**Staphylococcus aureus murC (UDP-N-acetylmuramate--L-alanine ligase)**

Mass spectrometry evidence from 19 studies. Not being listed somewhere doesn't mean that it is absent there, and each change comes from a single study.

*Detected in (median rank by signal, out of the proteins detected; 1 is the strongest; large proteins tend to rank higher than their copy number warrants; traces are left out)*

- cultured cells [rank 420 of 1400 (19 studies, middle half 290 to 490)]

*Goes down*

- ciprofloxacin-resistant Staphylococcus aureus (strain NCTC 8325 background) | A549 cell infection environment vs TSB medium | 1.5× (n=3)
- Staphylococcus aureus USA300 LAC wild-type cells grown in TSB | 500 µM 2,2-dipyridyl (6 h) vs untreated | 1.5× (n=3)
- cells of Staphylococcus aureus USA300 LAC grown in TSB | 16 h vs 3 h of growth | 1.5× (n=4)
- secreted proteins from Staphylococcus aureus USA300 LAC cultures grown in TSB | 6 h vs 3 h of growth | 4.1× (n=4)
- secreted proteins from Staphylococcus aureus USA300 LAC cultures grown in TSB | 16 h vs 3 h of growth | 4.4× (n=4)